# PA14_15860, Putative NUDIX hydrolase in Pseudomonas aeruginosa

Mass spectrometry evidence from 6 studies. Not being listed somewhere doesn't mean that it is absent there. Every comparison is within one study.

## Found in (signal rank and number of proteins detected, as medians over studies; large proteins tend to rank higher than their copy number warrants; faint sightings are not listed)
* cultured cells [rank 1400 of 2700 (5 studies, 1200 to 2400)]

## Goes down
* 3 h vs 1 h of growth — Pseudomonas aeruginosa PA14 liquid cultures — 2.4× (n=4)
* 6 h vs 1 h of growth — Pseudomonas aeruginosa PA14 liquid cultures — 1.7× (n=4)